Endonuclease 8-like 2 (Neil2), Mus musculus

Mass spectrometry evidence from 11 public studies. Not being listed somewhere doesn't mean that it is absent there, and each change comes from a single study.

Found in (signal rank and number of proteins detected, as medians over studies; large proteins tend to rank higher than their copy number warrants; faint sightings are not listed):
• MIN6 cells	#3500 of 8300 (1 study)
• cancer-associated fibroblasts	#3000 of 5500 (1 study)
• mini-oocytes	#3500 of 6000 (1 study)
• pluripotent stem cells	#3800 of 7000 (1 study)
• spermatogonia	#5100 of 7300 (1 study)
• BV-2 cells	#5400 of 8100 (1 study)

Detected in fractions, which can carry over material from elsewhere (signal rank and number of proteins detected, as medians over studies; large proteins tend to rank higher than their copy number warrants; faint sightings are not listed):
• embryonic stem cells, chromatin	#2300 of 7900 (1 study)

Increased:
• hypoxia vs normoxia, wild type — murine T cells — 2.5-fold (n=4)

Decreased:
• germline Ucp1 knockout vs wild type — brown adipose tissue of adult mice — 1.6-fold (n=8)
• postnatal day 5 vs day 2 — oocytes isolated from mouse ovaries — quantified only in P2 (n=6)

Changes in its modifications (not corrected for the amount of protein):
• S67 phosphorylation (Q6R2P8): etoposide (0.5 µM, 4 h) vs untreated — mouse embryonic stem cells grown in SILAC medium — 2-fold higher (n=2)